Cttn, Src substrate cortactin in Mus musculus (entries 1 to 224 of 449)

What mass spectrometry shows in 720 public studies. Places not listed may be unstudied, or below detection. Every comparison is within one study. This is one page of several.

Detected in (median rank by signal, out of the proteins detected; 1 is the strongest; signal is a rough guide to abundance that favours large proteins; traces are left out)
cardiac endothelial cells | rank 40 of 2100 (1 study)
MH22a cells | rank 82 of 6300 (1 study)
skin fibroblasts | rank 100 of 5400 (1 study)
tenocytes | rank 160 of 6200 (1 study)
nucleus pulposus | rank 130 of 4300 (1 study)
renal proximal tubule cells | rank 100 of 2000 (1 study)
glomeruli | rank 230 of 9700 (1 study)
hippocampal neurons | rank 220 of 7300 (2 studies, 170 to 260)
podocytes | rank 200 of 5500 (2 studies, 69 to 340)
intestine | rank 240 of 7600 (3 studies, 230 to 580)
liver sinusoidal endothelial cells | rank 220 of 6500 (1 study)
cortico-hippocampal neurons | rank 180 of 3800 (1 study)
kidney glomerulus | rank 300 of 8800 (1 study)
spinal cord neural stem cells | rank 250 of 5400 (1 study)
orthotopic ovarian tumor | rank 100 of 930 (1 study)
large intestine | rank 310 of 7300 (1 study)
MEF cells | rank 280 of 5100 (1 study)
reprogrammed hepatocytes | rank 240 of 3800 (1 study)
spinal cord stem cell cultures | rank 280 of 4900 (1 study)
NIH-3T3 cells | rank 280 of 4600 (8 studies, middle half 230 to 310)
cortical astrocytes | rank 260 of 3900 (2 studies, 250 to 270)
lung tumor-derived cells | rank 180 of 1800 (1 study)
B16 cells | rank 330 of 5600 (1 study)
E0771 cells | rank 350 of 6000 (1 study)
cortical projection neurons | rank 170 of 1400 (1 study)
ovary | rank 380 of 6900 (2 studies)
small cell lung cancer cells | rank 350 of 5700 (1 study)
mesangial cells | rank 280 of 3500 (1 study)
kidney medullary cells | rank 310 of 4200 (1 study)
bEnd.3 cells | rank 360 of 5300 (2 studies, 240 to 480)
pancreatic cancer cells | rank 430 of 7100 (1 study)
spermatocytes | rank 430 of 7000 (1 study)
stomach | rank 480 of 7700 (3 studies, 340 to 590)
olfactory bulb | rank 340 of 3600 (3 studies, 330 to 350)
C2C12 cells | rank 440 of 6100 (2 studies, 430 to 440)
abscess interface (Mus musculus with Staphylococcus aureus) | rank 260 of 2200 (1 study)
B16-F10 cells | rank 480 of 7400 (1 study)
primary myoblasts | rank 400 of 5000 (2 studies, 300 to 500)
cultured hippocampal neurons | rank 380 of 4400 (1 study)
fibroblasts | rank 460 of 6400 (2 studies, 270 to 660)
calvarial osteoblasts | rank 400 of 4800 (1 study)
mIMCD-3 cells | rank 420 of 5100 (2 studies, 270 to 570)
glomerular endothelial cells | rank 380 of 4000 (1 study)
prefrontal cortex | rank 450 of 5600 (4 studies, 260 to 1100)
kidney abscess (Mus musculus with Staphylococcus aureus) | rank 280 of 2100 (1 study)
RIL-175 cells | rank 270 of 1900 (1 study)
posterior presomitic mesoderm | rank 530 of 7400 (1 study)
AML12 cells | rank 400 of 4100 (3 studies, 190 to 400)
midbrain | rank 450 of 5100 (1 study)
colon epithelial cells | rank 440 of 4700 (5 studies, 270 to 580)
embryonic fibroblasts | rank 440 of 4800 (26 studies, middle half 340 to 660)
lymph node fibroblastic reticular cells | rank 340 of 2800 (1 study)
ML-1 cells | rank 540 of 7000 (1 study)
gonadal adipose tissue | rank 520 of 6400 (1 study)
Hepa 1-6 cells | rank 510 of 6100 (2 studies, 360 to 660)
pericytes | rank 470 of 5000 (1 study)
hippocampus | rank 420 of 4100 (48 studies, middle half 300 to 560)
alveolar type 2 cells | rank 400 of 3700 (1 study)
striatum | rank 450 of 4700 (11 studies, middle half 410 to 520)
muscle stem cells | rank 510 of 5900 (2 studies, 300 to 720)
glomerulus | rank 430 of 4200 (5 studies, 200 to 580)
liver endothelial cells | rank 430 of 4100 (1 study)
embryonic cerebral cortex | rank 530 of 6200 (2 studies, 370 to 680)
forebrain | rank 460 of 4700 (2 studies, 370 to 560)
small intestine | rank 530 of 6000 (2 studies, 210 to 850)
jejunum | rank 500 of 5400 (3 studies, 450 to 1100)
tendon | rank 410 of 3600 (1 study)
pancreatic cancer organoids | rank 490 of 5100 (1 study)
cancer-associated fibroblasts | rank 510 of 5500 (1 study)
lens | rank 380 of 3100 (2 studies, 270 to 490)
Renca cells | rank 210 of 920 (1 study)
gastric epithelial cells | rank 470 of 4400 (1 study)
peripheral nerve | rank 380 of 2900 (1 study)
cecum | rank 460 of 4200 (1 study)
hepatoma cells | rank 660 of 8600 (1 study)
brain | rank 480 of 4400 (46 studies, middle half 340 to 650)
lung fibroblasts | rank 620 of 7100 (1 study)
diaphragm | rank 580 of 6100 (1 study)
mammary tumor cells | rank 390 of 2800 (2 studies, 280 to 510)
Neuro-2a cells | rank 540 of 5200 (4 studies, 420 to 920)
cerebral cortex | rank 500 of 4400 (16 studies, middle half 430 to 630)
somites | rank 660 of 7500 (1 study)
iKras PDAC cells | rank 540 of 5100 (1 study)
mini-oocytes | rank 590 of 6000 (1 study)
anterior presomitic mesoderm | rank 670 of 7500 (1 study)
distal colon | rank 600 of 6000 (1 study)
proximal colon | rank 610 of 5900 (1 study)
paw skin | rank 660 of 6900 (2 studies, 580 to 740)
motor cortex | rank 360 of 2100 (1 study)
LM3 cells | rank 610 of 5800 (1 study)
cortical thymic epithelial cells | rank 440 of 2900 (1 study)
NCU10K cells | rank 480 of 3600 (1 study)
neocortex | rank 590 of 5100 (1 study)
lung | rank 590 of 5000 (22 studies, middle half 430 to 790)
heart left ventricle | rank 560 of 4600 (4 studies, 440 to 940)
primary hepatocytes | rank 580 of 4900 (2 studies, 350 to 820)
LLC cells | rank 620 of 5500 (1 study)
aortic root | rank 420 of 2400 (1 study)
intestinal epithelial cells | rank 720 of 7300 (1 study)
cortical neurons | rank 600 of 4900 (9 studies, middle half 420 to 750)
NSC-34 cells | rank 690 of 6300 (1 study)
lung tumor | rank 620 of 5000 (2 studies, 480 to 760)
muscle-tendon junction | rank 520 of 3400 (1 study)
GT1-7 cells | rank 550 of 3700 (1 study)
EpH4 cells | rank 390 of 1800 (1 study)
intestinal organoids | rank 620 of 4600 (3 studies, 560 to 2800)
cerebellum | rank 550 of 3500 (12 studies, middle half 440 to 770)
hypothalamus | rank 590 of 3900 (9 studies, middle half 520 to 630)
colonic mucus | rank 370 of 1500 (1 study)
blastocyst | rank 620 of 4300 (4 studies, 130 to 620)
cortical neurons (Mus musculus with West Nile virus) | rank 660 of 4800 (1 study)
pluripotent stem cells | rank 800 of 7000 (1 study)
epididymal white adipose tissue | rank 660 of 4800 (5 studies, 460 to 880)
colon | rank 560 of 3400 (11 studies, middle half 530 to 890)
CLU177 cells | rank 620 of 4100 (1 study)
MC3T3 cells | rank 210 of 480 (1 study)
mast cells | rank 790 of 6600 (1 study)
hippocampal CA pyramidal cell layer | rank 600 of 3800 (1 study)
ileum | rank 590 of 3600 (2 studies, 530 to 640)
thoracic aorta | rank 880 of 7900 (1 study)
muscle satellite cells | rank 510 of 2700 (1 study)
frontal cortex | rank 650 of 4200 (3 studies, 380 to 660)
KP-1 cells | rank 620 of 3600 (1 study)
thalamus | rank 740 of 5200 (2 studies, 620 to 850)
visceral adipose tissue | rank 820 of 6300 (2 studies, 240 to 1400)
sublingual gland | rank 640 of 3900 (1 study)
pancreatic islets | rank 790 of 5700 (6 studies, 450 to 1400)
sciatic nerve | rank 770 of 5500 (6 studies, 320 to 1300)
lung adenocarcinoma cells | rank 780 of 5500 (1 study)
colon epithelium (Mus musculus with Citrobacter rodentium) | rank 840 of 6300 (1 study)
kidney tubules | rank 820 of 6100 (2 studies, 810 to 820)
corpus callosum | rank 760 of 5100 (2 studies, 660 to 850)
cornea | rank 340 of 1000 (2 studies, 270 to 410)
TtT/GF cells | rank 470 of 2000 (1 study)
Pfa1 cells | rank 680 of 4100 (1 study)
astrocytes | rank 880 of 6800 (2 studies, 140 to 1600)
neuroblastoma tumor | rank 970 of 8200 (2 studies, 900 to 1000)
primary neurons | rank 770 of 5000 (2 studies, 500 to 1000)
type II pneumocytes | rank 440 of 1600 (1 study)
brain endothelial cells | rank 720 of 4300 (5 studies, 400 to 1200)
ventral tegmental area | rank 620 of 3200 (1 study)
pancreatic epithelial cells | rank 820 of 5400 (1 study)
spleen | rank 980 of 7500 (9 studies, middle half 660 to 1200)
subcutaneous white adipose tissue | rank 880 of 6100 (3 studies, 610 to 930)
head | rank 870 of 5800 (1 study)
Y1 cells | rank 660 of 3400 (1 study)
small intestine epithelium | rank 750 of 4200 (2 studies, 310 to 1200)
cardiomyocytes | rank 880 of 5800 (2 studies, 310 to 1400)
aortic arch | rank 510 of 1900 (2 studies, 480 to 540)
granulosa cells | rank 660 of 3200 (1 study)
hepatocytes | rank 740 of 3900 (5 studies, 170 to 1000)
nucleus accumbens | rank 520 of 1900 (3 studies, 380 to 810)
cortex | rank 690 of 3400 (4 studies, 580 to 2500)
colon (Mus musculus with Citrobacter rodentium) | rank 830 of 4700 (1 study)
testis | rank 900 of 5500 (8 studies, middle half 700 to 1000)
aorta | rank 640 of 2800 (6 studies, 280 to 810)
ileum (Mus musculus with Schistosoma mansoni) | rank 410 of 1100 (1 study)
CGR8 cells | rank 990 of 6000 (1 study)
cardiac outflow tract | rank 1000 of 6200 (1 study)
subcutaneous adipose tissue | rank 1000 of 6200 (2 studies, 730 to 1300)
medial prefrontal cortex | rank 640 of 2400 (1 study)
KPK cells | rank 780 of 3700 (1 study)
lens fiber cells | rank 620 of 2300 (1 study)
C2C12 myotubes | rank 790 of 3700 (4 studies, 290 to 2500)
dentate gyrus | rank 800 of 3800 (2 studies, 160 to 1500)
embryo head | rank 1100 of 7400 (1 study)
gonadal white adipocytes | rank 1200 of 7600 (1 study)
brainstem | rank 940 of 5000 (2 studies, 900 to 970)
neural progenitor cells | rank 650 of 2400 (3 studies, 420 to 730)
spinal cord | rank 760 of 3300 (6 studies, 520 to 1100)
skin | rank 690 of 2600 (4 studies, 460 to 1100)
forepaw | rank 790 of 3500 (1 study)
osteoclasts | rank 790 of 3400 (1 study)
dentate gyrus granule cell layer | rank 830 of 3700 (1 study)
full-grown oocytes | rank 770 of 3200 (2 studies, 640 to 900)
colon enterocytes | rank 530 of 1500 (1 study)
intestinal crypts | rank 870 of 3800 (2 studies, 400 to 1300)
C2C12 myoblasts | rank 590 of 1700 (1 study)
pulmonary artery smooth muscle cells | rank 670 of 2200 (1 study)
kidney cortex | rank 590 of 1700 (2 studies, 260 to 930)
right atrium | rank 1100 of 5500 (2 studies, 800 to 1300)
skeletal muscle | rank 890 of 3700 (10 studies, middle half 590 to 1600)
tear fluid | rank 530 of 1300 (2 studies, 330 to 730)
embryo | rank 1100 of 5400 (2 studies, 800 to 1300)
CT26 cells | rank 670 of 2100 (1 study)
liver | rank 1000 of 4600 (92 studies, middle half 820 to 1200)
back skin | rank 880 of 3600 (1 study)
neural stem cells | rank 880 of 3600 (4 studies, 310 to 1300)
cornea (Mus musculus with Homo sapiens) | rank 430 of 830 (1 study)
round spermatids | rank 1200 of 6100 (2 studies, 700 to 1600)
submandibular gland | rank 930 of 3900 (1 study)
mixed forebrain culture | rank 870 of 3300 (1 study)
spermatogonia | rank 1200 of 5900 (2 studies, 680 to 1600)
circle of Willis | rank 960 of 4000 (1 study)
retina | rank 940 of 3800 (14 studies, middle half 830 to 1200)
colon absorptive progenitor cells | rank 630 of 1600 (1 study)
morula | rank 880 of 3300 (3 studies, 860 to 910)
Paneth cells | rank 1000 of 4600 (1 study)
inhibitory forebrain neurons | rank 950 of 3800 (1 study)
kidney | rank 1200 of 5500 (22 studies, middle half 770 to 1500)
kidney (Mus musculus with Mouse kidney parvovirus) | rank 710 of 2100 (1 study)
Paneth cells (Mus musculus with Salmonella enterica) | rank 1100 of 4600 (1 study)
Purkinje cells | rank 810 of 2600 (1 study)
oocytes | rank 950 of 3600 (4 studies, 350 to 1200)
heart | rank 980 of 3800 (30 studies, middle half 680 to 1500)
left atrium | rank 1200 of 5300 (2 studies, 790 to 1500)
4-cell embryo | rank 970 of 3600 (2 studies, 920 to 1000)
neural retina | rank 1300 of 6200 (2 studies, 830 to 1700)
MII oocytes | rank 1200 of 5200 (3 studies, 830 to 3200)
cochlea | rank 590 of 1300 (1 study)
lung neutrophils | rank 1000 of 3800 (1 study)
colon crypt stem cells | rank 660 of 1600 (1 study)
gastruloids | rank 1200 of 5000 (1 study)
muscle | rank 980 of 3500 (1 study)
adipose tissue | rank 1300 of 6500 (1 study)
colon secretory progenitor cells | rank 560 of 1100 (1 study)
embryonic stem cells | rank 1200 of 4900 (26 studies, middle half 770 to 1400)
soleus muscle | rank 1200 of 4800 (5 studies, 410 to 2000)
retinal progenitor cells | rank 1200 of 4700 (1 study)
3T3-L1 adipocytes | rank 930 of 3000 (1 study)
forebrain excitatory neurons | rank 1200 of 4700 (1 study)
8-cell embryo | rank 1100 of 3900 (2 studies, 970 to 1300)
dorsal root ganglion | rank 1600 of 7900 (3 studies, 1500 to 1600)
cortical cultures | rank 1200 of 4200 (1 study)